## Arabidopsis thaliana ABC1K7 Protein ACTIVITY OF BC1 COMPLEX KINASE 7, chloroplastic [B9DGY1]

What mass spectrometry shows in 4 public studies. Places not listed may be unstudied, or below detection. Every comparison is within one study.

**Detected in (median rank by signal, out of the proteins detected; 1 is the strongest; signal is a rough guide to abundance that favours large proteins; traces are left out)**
- embryo  rank 240 of 1900 (1 study)
- whole plant  rank 2800 of 10000 (1 study)

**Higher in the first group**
- gnat7 knockout vs wild type, in rosette leaves of 7-week-old Arabidopsis thaliana Col-0 plants grown in short days: 1.9× (n=4)

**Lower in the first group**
- cycloheximide (24 h) vs no cycloheximide (24 h), wild type, in 15-day-old Arabidopsis thaliana Col-0 seedlings grown on MS agar with 1% sucrose: 2.1× (n=5)